== pod-5 – Polarity defective-5, Neurospora crassa [Q1K7Q6] ==

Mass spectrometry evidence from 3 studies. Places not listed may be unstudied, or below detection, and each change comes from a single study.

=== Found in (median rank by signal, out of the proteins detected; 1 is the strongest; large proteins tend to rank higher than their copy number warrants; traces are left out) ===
cultured cells | no. 760 of 3200 (2 studies, 520 to 1000)
mycelium | no. 1300 of 3600 (1 study)
conidia | no. 1900 of 3600 (1 study)